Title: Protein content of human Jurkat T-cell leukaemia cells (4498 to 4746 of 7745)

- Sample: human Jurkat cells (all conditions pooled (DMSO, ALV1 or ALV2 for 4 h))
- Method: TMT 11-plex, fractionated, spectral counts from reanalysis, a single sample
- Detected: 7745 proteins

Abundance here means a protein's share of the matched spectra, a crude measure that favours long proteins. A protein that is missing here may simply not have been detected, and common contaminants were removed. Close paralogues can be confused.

4498. ERICH1, Glutamate-rich protein 1 [Q86X53] [53 ppm]
4499. MRPL50, Large ribosomal subunit protein mL50 [Q8N5N7] [53 ppm]
4500. PDCD2L, Programmed cell death protein 2-like [Q9BRP1] [53 ppm]
4501. STK11IP, Serine/threonine-protein kinase 11-interacting protein [Q8N1F8] [53 ppm]
4502. NAGA, Alpha-N-acetylgalactosaminidase [P17050] [53 ppm]
4503. CDK8, Cyclin-dependent kinase 8 [P49336] [53 ppm]
4504. INO80E, INO80 complex subunit E [Q8NBZ0] [53 ppm]
4505. TRAPPC1, Trafficking protein particle complex subunit 1 [Q9Y5R8] [53 ppm]
4506. TAL1, T-cell acute lymphocytic leukemia protein 1 [P17542] [53 ppm]
4507. HSD17B7, 3-keto-steroid reductase/17-beta-hydroxysteroid dehydrogenase 7 [P56937] [53 ppm]
4508. PYROXD1, Pyridine nucleotide-disulfide oxidoreductase domain-containing protein 1 [Q8WU10] [53 ppm]
4509. PRCC, Proline-rich protein PRCC [Q92733] [53 ppm]
4510. FOXO3, Forkhead box protein O3 [O43524] [53 ppm]
4511. TMSB4X, Thymosin beta-4 [P62328] [53 ppm]
4512. RBMS1, RNA-binding motif, single-stranded-interacting protein 1 [P29558] [53 ppm]
4513. GPN1, GPN-loop GTPase 1 [Q9HCN4] [53 ppm]
4514. PTBP3, Polypyrimidine tract-binding protein 3 [O95758] [53 ppm]
4515. MED12L, Mediator of RNA polymerase II transcription subunit 12-like protein [Q86YW9] [53 ppm]
4516. COPS8, COP9 signalosome complex subunit 8 [Q99627] [53 ppm]
4517. CRBN, Protein cereblon [Q96SW2] [53 ppm]
4518. METTL5, rRNA N(6)-adenosine-methyltransferase METTL5 [Q9NRN9] [53 ppm]
4519. COMMD9, COMM domain-containing protein 9 [Q9P000] [53 ppm]
4520. SF3B4, Splicing factor 3B subunit 4 [Q15427] [53 ppm]
4521. COX5B, Cytochrome c oxidase subunit 5B, mitochondrial [P10606] [53 ppm]
4522. ISOC1, Isochorismatase domain-containing protein 1 [Q96CN7] [53 ppm]
4523. CHMP2B, Charged multivesicular body protein 2b [Q9UQN3] [53 ppm]
4524. C2orf49, Ashwin [Q9BVC5] [53 ppm]
4525. NUCKS1, Nuclear ubiquitous casein and cyclin-dependent kinase substrate 1 [Q9H1E3] [53 ppm]
4526. NDRG2, Protein NDRG2 [Q9UN36] [53 ppm]
4527. RPL29, Large ribosomal subunit protein eL29 [P47914] [53 ppm]
4528. DCTN5, Dynactin subunit 5 [Q9BTE1] [53 ppm]
4529. ACTR6, Actin-related protein 6 [Q9GZN1] [53 ppm]
4530. TRAPPC5, Trafficking protein particle complex subunit 5 [Q8IUR0] [53 ppm]
4531. MVB12B, Multivesicular body subunit 12B [Q9H7P6] [53 ppm]
4532. RCHY1, RING finger and CHY zinc finger domain-containing protein 1 [Q96PM5] [53 ppm]
4533. SCRN2, Secernin-2 [Q96FV2] [53 ppm]
4534. RNF126, E3 ubiquitin-protein ligase RNF126 [Q9BV68] [53 ppm]
4535. UBL7, Ubiquitin-like protein 7 [Q96S82] [53 ppm]
4536. MYDGF, Myeloid-derived growth factor [Q969H8] [53 ppm]
4537. POU2F1, POU domain, class 2, transcription factor 1 [P14859] [53 ppm]
4538. LYPLAL1, Lysophospholipase-like protein 1 [Q5VWZ2] [53 ppm]
4539. NDUFAF4, NADH dehydrogenase [ubiquinone] 1 alpha subcomplex assembly factor 4 [Q9P032] [53 ppm]
4540. ABHD12, Lysophosphatidylserine lipase ABHD12 [Q8N2K0] [53 ppm]
4541. HSD17B12, Very-long-chain 3-oxoacyl-CoA reductase [Q53GQ0] [53 ppm]
4542. ZNF131, Zinc finger protein 131 [P52739] [53 ppm]
4543. CALCOCO1, Calcium-binding and coiled-coil domain-containing protein 1 [Q9P1Z2] [53 ppm]
4544. IGF1R, Insulin-like growth factor 1 receptor [P08069] [53 ppm]
4545. CCM2, Cerebral cavernous malformations 2 protein [Q9BSQ5] [53 ppm]
4546. FBXO5, F-box only protein 5 [Q9UKT4] [53 ppm]
4547. MTO1, 5-taurinomethyluridine-[tRNA] synthase subunit MTO1, mitochondrial [Q9Y2Z2] [53 ppm]
4548. CFAP97, Cilia- and flagella-associated protein 97 [Q9P2B7] [53 ppm]
4549. EFHD1, EF-hand domain-containing protein D1 [Q9BUP0] [53 ppm]
4550. ATP6V0A2, V-type proton ATPase 116 kDa subunit a 2 [Q9Y487] [53 ppm]
4551. FBRSL1, Fibrosin-1-like protein [Q9HCM7] [53 ppm]
4552. POLM, DNA-directed DNA/RNA polymerase mu [Q9NP87] [53 ppm]
4553. LNPK, Endoplasmic reticulum junction formation protein lunapark [Q9C0E8] [53 ppm]
4554. MKNK1, MAP kinase-interacting serine/threonine-protein kinase 1 [Q9BUB5] [53 ppm]
4555. CENPI, Centromere protein I [Q92674] [53 ppm]
4556. MSL1, Male-specific lethal 1 homolog [Q68DK7] [53 ppm]
4557. ALAS1, 5-aminolevulinate synthase, non-specific, mitochondrial [P13196] [53 ppm]
4558. FBXW9, F-box/WD repeat-containing protein 9 [Q5XUX1] [53 ppm]
4559. DGKD, Diacylglycerol kinase delta [Q16760] [53 ppm]
4560. CHST12, Carbohydrate sulfotransferase 12 [Q9NRB3] [53 ppm]
4561. HDHD3, Haloacid dehalogenase-like hydrolase domain-containing protein 3 [Q9BSH5] [53 ppm]
4562. DCAF10, DDB1- and CUL4-associated factor 10 [Q5QP82] [53 ppm]
4563. ETFDH, Electron transfer flavoprotein-ubiquinone oxidoreductase, mitochondrial [Q16134] [53 ppm]
4564. CDH4, Cadherin-4 [P55283] [53 ppm]
4565. SAPCD2, Suppressor APC domain-containing protein 2 [Q86UD0] [53 ppm]
4566. MAN1A2, Mannosyl-oligosaccharide 1,2-alpha-mannosidase IB [O60476] [53 ppm]
4567. ACOX3, Peroxisomal acyl-coenzyme A oxidase 3 [O15254] [53 ppm]
4568. PAXX, Protein PAXX [Q9BUH6] [53 ppm]
4569. FSAF1, 40S small subunit processome assembly factor 1 [Q8NDD1] [53 ppm]
4570. LMTK2, Serine/threonine-protein kinase LMTK2 [Q8IWU2] [53 ppm]
4571. UPF3B, Regulator of nonsense transcripts 3B [Q9BZI7] [53 ppm]
4572. RAD17, Cell cycle checkpoint protein RAD17 [O75943] [53 ppm]
4573. POC1A, POC1 centriolar protein homolog A [Q8NBT0] [53 ppm]
4574. MED26, Mediator of RNA polymerase II transcription subunit 26 [O95402] [53 ppm]
4575. GALT, Galactose-1-phosphate uridylyltransferase [P07902] [53 ppm]
4576. CORO1B, Coronin-1B [Q9BR76] [53 ppm]
4577. FAM76A, Protein FAM76A [Q8TAV0] [53 ppm]
4578. ADNP2, Activity-dependent neuroprotector homeobox protein 2 [Q6IQ32] [53 ppm]
4579. ADGRE5, Adhesion G protein-coupled receptor E5 [P48960] [53 ppm]
4580. MTCH1, Mitochondrial carrier homolog 1 [Q9NZJ7] [53 ppm]
4581. VAV2, Guanine nucleotide exchange factor VAV2 [P52735] [53 ppm]
4582. SUV39H1, Histone-lysine N-methyltransferase SUV39H1 [O43463] [53 ppm]
4583. RGPD1, RANBP2-like and GRIP domain-containing protein 1 [P0DJD0] [53 ppm]
4584. CEP85L, Centrosomal protein of 85 kDa-like [Q5SZL2] [53 ppm]
4585. ATAT1, Alpha-tubulin N-acetyltransferase 1 [Q5SQI0] [53 ppm]
4586. RNPC3, RNA-binding region-containing protein 3 [Q96LT9] [53 ppm]
4587. CFAP36, Cilia- and flagella-associated protein 36 [Q96G28] [53 ppm]
4588. ZNF24, Zinc finger protein 24 [P17028] [53 ppm]
4589. DDX49, Probable ATP-dependent RNA helicase DDX49 [Q9Y6V7] [53 ppm]
4590. PPM1D, Protein phosphatase 1D [O15297] [53 ppm]
4591. HMGCR, 3-hydroxy-3-methylglutaryl-coenzyme A reductase [P04035] [53 ppm]
4592. EPHX1, Epoxide hydrolase 1 [P07099] [53 ppm]
4593. LRRC41, Leucine-rich repeat-containing protein 41 [Q15345] [53 ppm]
4594. EPM2AIP1, EPM2A-interacting protein 1 [Q7L775] [53 ppm]
4595. WRAP73, WD repeat-containing protein WRAP73 [Q9P2S5] [53 ppm]
4596. TOR3A, Torsin-3A [Q9H497] [53 ppm]
4597. CSNK1G2, Casein kinase I isoform gamma-2 [P78368] [53 ppm]
4598. DNAJC5, DnaJ homolog subfamily C member 5 [Q9H3Z4] [53 ppm]
4599. FAM193A, Protein FAM193A [P78312] [53 ppm]
4600. ATP6AP2, Renin receptor [O75787] [53 ppm]
4601. RRP36, Ribosomal RNA processing protein 36 homolog [Q96EU6] [53 ppm]
4602. CPPED1, Serine/threonine-protein phosphatase CPPED1 [Q9BRF8] [53 ppm]
4603. IFIT3, Interferon-induced protein with tetratricopeptide repeats 3 [O14879] [53 ppm]
4604. Mgu, Uroporphyrinogen-III synthase [P10746] [53 ppm]
4605. ATP6V0D1, V-type proton ATPase subunit d 1 [P61421] [53 ppm]
4606. TARBP2, RISC-loading complex subunit TARBP2 [Q15633] [53 ppm]
4607. CTU1, Cytoplasmic tRNA 2-thiolation protein 1 [Q7Z7A3] [53 ppm]
4608. TRAPPC6B, Trafficking protein particle complex subunit 6B [Q86SZ2] [53 ppm]
4609. BORCS6, BLOC-1-related complex subunit 6 [Q96GS4] [53 ppm]
4610. MAN1B1, Endoplasmic reticulum mannosyl-oligosaccharide 1,2-alpha-mannosidase [Q9UKM7] [53 ppm]
4611. CDT1, DNA replication factor Cdt1 [Q9H211] [53 ppm]
4612. CASP10, Caspase-10 [Q92851] [53 ppm]
4613. RHOT2, Mitochondrial Rho GTPase 2 [Q8IXI1] [53 ppm]
4614. ERF, ETS domain-containing transcription factor ERF [P50548] [53 ppm]
4615. SLC25A20, Mitochondrial carnitine/acylcarnitine carrier protein [O43772] [53 ppm]
4616. KHNYN, Protein KHNYN [O15037] [53 ppm]
4617. GNA15, Guanine nucleotide-binding protein subunit alpha-15 [P30679] [53 ppm]
4618. MECP2, Methyl-CpG-binding protein 2 [P51608] [53 ppm]
4619. FHL3, Four and a half LIM domains protein 3 [Q13643] [53 ppm]
4620. GPBP1, Vasculin [Q86WP2] [53 ppm]
4621. ERGIC3, Endoplasmic reticulum-Golgi intermediate compartment protein 3 [Q9Y282] [53 ppm]
4622. ANAPC4, Anaphase-promoting complex subunit 4 [Q9UJX5] [53 ppm]
4623. KLHL11, Kelch-like protein 11 [Q9NVR0] [53 ppm]
4624. PDK3, [Pyruvate dehydrogenase (acetyl-transferring)] kinase isozyme 3, mitochondrial [Q15120] [53 ppm]
4625. CRTC2, CREB-regulated transcription coactivator 2 [Q53ET0] [53 ppm]
4626. HMG20B, SWI/SNF-related matrix-associated actin-dependent regulator of chromatin subfamily E member 1-related [Q9P0W2] [53 ppm]
4627. THAP4, Peroxynitrite isomerase THAP4 [Q8WY91] [53 ppm]
4628. MOCS2, Molybdopterin synthase catalytic subunit [O96007] [53 ppm]
4629. MMADHC, Cobalamin trafficking protein CblD [Q9H3L0] [53 ppm]
4630. KANSL2, KAT8 regulatory NSL complex subunit 2 [Q9H9L4] [53 ppm]
4631. AMDHD2, N-acetylglucosamine-6-phosphate deacetylase [Q9Y303] [53 ppm]
4632. NDUFA9, NADH dehydrogenase [ubiquinone] 1 alpha subcomplex subunit 9, mitochondrial [Q16795] [53 ppm]
4633. POLR3F, DNA-directed RNA polymerase III subunit RPC6 [Q9H1D9] [53 ppm]
4634. GSPT2, Eukaryotic peptide chain release factor GTP-binding subunit ERF3B [Q8IYD1] [53 ppm]
4635. PEX11B, Peroxisomal membrane protein 11B [O96011] [53 ppm]
4636. USP33, Ubiquitin carboxyl-terminal hydrolase 33 [Q8TEY7] [53 ppm]
4637. GRN, Progranulin [P28799] [53 ppm]
4638. SBF2, Myotubularin-related protein 13 [Q86WG5] [49 ppm]
4639. MRPS15, Small ribosomal subunit protein uS15m [P82914] [49 ppm]
4640. NDUFS3, NADH dehydrogenase [ubiquinone] iron-sulfur protein 3, mitochondrial [O75489] [49 ppm]
4641. CD1E, T-cell surface glycoprotein CD1e, membrane-associated [P15812] [49 ppm]
4642. AGPAT5, 1-acyl-sn-glycerol-3-phosphate acyltransferase epsilon [Q9NUQ2] [49 ppm]
4643. STYX, Serine/threonine/tyrosine-interacting protein [Q8WUJ0] [49 ppm]
4644. TRAM1, Translocating chain-associated membrane protein 1 [Q15629] [49 ppm]
4645. GALK2, N-acetylgalactosamine kinase [Q01415] [49 ppm]
4646. TMED5, Transmembrane emp24 domain-containing protein 5 [Q9Y3A6] [49 ppm]
4647. RNF220, E3 ubiquitin-protein ligase RNF220 [Q5VTB9] [49 ppm]
4648. BLOC1S2, Biogenesis of lysosome-related organelles complex 1 subunit 2 [Q6QNY1] [49 ppm]
4649. AUP1, Lipid droplet-regulating VLDL assembly factor AUP1 [Q9Y679] [49 ppm]
4650. RNF113A, E3 ubiquitin-protein ligase RNF113A [O15541] [49 ppm]
4651. RRAGA, Ras-related GTP-binding protein A [Q7L523] [49 ppm]
4652. SQLE, Squalene monooxygenase [Q14534] [49 ppm]
4653. ZCCHC4, rRNA N(6)-adenosine-methyltransferase ZCCHC4 [Q9H5U6] [49 ppm]
4654. SPRYD4, SPRY domain-containing protein 4 [Q8WW59] [49 ppm]
4655. MACROD1, ADP-ribose glycohydrolase MACROD1 [Q9BQ69] [49 ppm]
4656. ISCU, Iron-sulfur cluster assembly enzyme ISCU [Q9H1K1] [49 ppm]
4657. NIPSNAP3A, Protein NipSnap homolog 3A [Q9UFN0] [49 ppm]
4658. ZNHIT2, Zinc finger HIT domain-containing protein 2 [Q9UHR6] [49 ppm]
4659. DGKE, Diacylglycerol kinase epsilon [P52429] [49 ppm]
4660. CRTAP, Cartilage-associated protein [O75718] [49 ppm]
4661. N4BP2L2, NEDD4-binding protein 2-like 2 [Q92802] [49 ppm]
4662. MTSS2, Protein MTSS 2 [Q765P7] [49 ppm]
4663. TBC1D22A, TBC1 domain family member 22A [Q8WUA7] [49 ppm]
4664. ASCC1, Activating signal cointegrator 1 complex subunit 1 [Q8N9N2] [49 ppm]
4665. TPP1, Tripeptidyl-peptidase 1 [O14773] [49 ppm]
4666. EEIG2, EEIG family member 2 [Q5T8I3] [49 ppm]
4667. TTC13, Tetratricopeptide repeat protein 13 [Q8NBP0] [49 ppm]
4668. TJAP1, Tight junction-associated protein 1 [Q5JTD0] [49 ppm]
4669. MCPH1, Microcephalin [Q8NEM0] [49 ppm]
4670. NAA38, N-alpha-acetyltransferase 38, NatC auxiliary subunit [Q9BRA0] [49 ppm]
4671. SOAT1, Sterol O-acyltransferase 1 [P35610] [49 ppm]
4672. SURF2, Surfeit locus protein 2 [Q15527] [49 ppm]
4673. MRPL46, Large ribosomal subunit protein mL46 [Q9H2W6] [49 ppm]
4674. SIT1, Signaling threshold-regulating transmembrane adapter 1 [Q9Y3P8] [49 ppm]
4675. YARS2, Tyrosine--tRNA ligase, mitochondrial [Q9Y2Z4] [49 ppm]
4676. SGTB, Small glutamine-rich tetratricopeptide repeat-containing protein beta [Q96EQ0] [49 ppm]
4677. PLEKHF1, Pleckstrin homology domain-containing family F member 1 [Q96S99] [49 ppm]
4678. HARS2, Histidine--tRNA ligase, mitochondrial [P49590] [49 ppm]
4679. PLEKHO2, Pleckstrin homology domain-containing family O member 2 [Q8TD55] [49 ppm]
4680. MEX3C, RNA-binding E3 ubiquitin-protein ligase MEX3C [Q5U5Q3] [49 ppm]
4681. IRAG2, Inositol 1,4,5-triphosphate receptor associated 2 [Q12912] [49 ppm]
4682. ITPKB, Inositol-trisphosphate 3-kinase B [P27987] [49 ppm]
4683. PGK2, Phosphoglycerate kinase 2 [P07205] [49 ppm]
4684. H1-4, Histone H1.4 [P10412] [49 ppm]
4685. CCDC61, Centrosomal protein CCDC61 [Q9Y6R9] [49 ppm]
4686. SEC62, Translocation protein SEC62 [Q99442] [49 ppm]
4687. KCTD12, BTB/POZ domain-containing protein KCTD12 [Q96CX2] [49 ppm]
4688. UBAC2, Ubiquitin-associated domain-containing protein 2 [Q8NBM4] [49 ppm]
4689. ATP2B1, Plasma membrane calcium-transporting ATPase 1 [P20020] [49 ppm]
4690. YJU2B, Probable splicing factor YJU2B [P13994] [49 ppm]
4691. ZBTB24, Zinc finger and BTB domain-containing protein 24 [O43167] [49 ppm]
4692. NKAP, NF-kappa-B-activating protein [Q8N5F7] [49 ppm]
4693. RNF25, E3 ubiquitin-protein ligase RNF25 [Q96BH1] [49 ppm]
4694. ANAPC10, Anaphase-promoting complex subunit 10 [Q9UM13] [49 ppm]
4695. GPN3, GPN-loop GTPase 3 [Q9UHW5] [49 ppm]
4696. IAH1, Isoamyl acetate-hydrolyzing esterase 1 homolog [Q2TAA2] [49 ppm]
4697. TSTD1, Thiosulfate:glutathione sulfurtransferase [Q8NFU3] [49 ppm]
4698. MPP2, MAGUK p55 subfamily member 2 [Q14168] [49 ppm]
4699. PTCD1, Pentatricopeptide repeat-containing protein 1, mitochondrial [O75127] [49 ppm]
4700. ANXA3, Annexin A3 [P12429] [49 ppm]
4701. HLCS, Biotin--protein ligase [P50747] [49 ppm]
4702. KLHDC3, Kelch domain-containing protein 3 [Q9BQ90] [49 ppm]
4703. SYNGR2, Synaptogyrin-2 [O43760] [49 ppm]
4704. NDUFA13, NADH dehydrogenase [ubiquinone] 1 alpha subcomplex subunit 13 [Q9P0J0] [49 ppm]
4705. CHTOP, Chromatin target of PRMT1 protein [Q9Y3Y2] [49 ppm]
4706. DNTTIP1, Deoxynucleotidyltransferase terminal-interacting protein 1 [Q9H147] [49 ppm]
4707. STX8, Syntaxin-8 [Q9UNK0] [49 ppm]
4708. PCBD1, Pterin-4-alpha-carbinolamine dehydratase [P61457] [49 ppm]
4709. GHITM, Growth hormone-inducible transmembrane protein [Q9H3K2] [49 ppm]
4710. BLOC1S5, Biogenesis of lysosome-related organelles complex 1 subunit 5 [Q8TDH9] [49 ppm]
4711. RPP25L, Ribonuclease P protein subunit p25-like protein [Q8N5L8] [49 ppm]
4712. SPOUT1, 28S rRNA (uridine-N(3))-methyltransferase [Q5T280] [49 ppm]
4713. MRPS25, Small ribosomal subunit protein mS25 [P82663] [49 ppm]
4714. PAFAH1B2, Platelet-activating factor acetylhydrolase IB subunit alpha2 [P68402] [49 ppm]
4715. LSM1, U6 snRNA-associated Sm-like protein LSm1 [O15116] [49 ppm]
4716. DNASE2, Deoxyribonuclease-2-alpha [O00115] [49 ppm]
4717. SF3B6, Splicing factor 3B subunit 6 [Q9Y3B4] [49 ppm]
4718. LIMD2, LIM domain-containing protein 2 [Q9BT23] [49 ppm]
4719. GLRX5, Glutaredoxin-related protein 5, mitochondrial [Q86SX6] [49 ppm]
4720. TMEM165, Putative divalent cation/proton antiporter TMEM165 [Q9HC07] [49 ppm]
4721. TRMT61A, tRNA (adenine(58)-N(1))-methyltransferase catalytic subunit TRMT61A [Q96FX7] [49 ppm]
4722. BRWD3, Bromodomain and WD repeat-containing protein 3 [Q6RI45] [49 ppm]
4723. NR2C1, Nuclear receptor subfamily 2 group C member 1 [P13056] [49 ppm]
4724. STXBP5, Syntaxin-binding protein 5 [Q5T5C0] [49 ppm]
4725. CKAP2L, Cytoskeleton-associated protein 2-like [Q8IYA6] [49 ppm]
4726. SUPT20H, Transcription factor SPT20 homolog [Q8NEM7] [49 ppm]
4727. KLHL6, Kelch-like protein 6 [Q8WZ60] [49 ppm]
4728. BRF1, Transcription factor IIIB 90 kDa subunit [Q92994] [49 ppm]
4729. MAPKAP1, Target of rapamycin complex 2 subunit MAPKAP1 [Q9BPZ7] [49 ppm]
4730. GTPBP2, GTP-binding protein 2 [Q9BX10] [49 ppm]
4731. TYW1, S-adenosyl-L-methionine-dependent tRNA 4-demethylwyosine synthase TYW1 [Q9NV66] [49 ppm]
4732. TERF1, Telomeric repeat-binding factor 1 [P54274] [49 ppm]
4733. CLIP4, CAP-Gly domain-containing linker protein 4 [Q8N3C7] [49 ppm]
4734. AURKA, Aurora kinase A [O14965] [49 ppm]
4735. CBFA2T2, Protein CBFA2T2 [O43439] [49 ppm]
4736. RPL36A, Large ribosomal subunit protein eL42 [P83881] [49 ppm]
4737. DAG1, Dystroglycan 1 [Q14118] [49 ppm]
4738. WDSUB1, WD repeat, SAM and U-box domain-containing protein 1 [Q8N9V3] [49 ppm]
4739. PAWR, PRKC apoptosis WT1 regulator protein [Q96IZ0] [49 ppm]
4740. ZNF184, Zinc finger protein 184 [Q99676] [49 ppm]
4741. DOK1, Docking protein 1 [Q99704] [49 ppm]
4742. RBSN, Rabenosyn-5 [Q9H1K0] [49 ppm]
4743. PDCL, Phosducin-like protein [Q13371] [49 ppm]
4744. NUDT1, Oxidized purine nucleoside triphosphate hydrolase [P36639] [49 ppm]
4745. MYL6B, Myosin light chain 6B [P14649] [49 ppm]
4746. TRMT44, Probable tRNA (uracil-O(2)-)-methyltransferase [Q8IYL2] [49 ppm]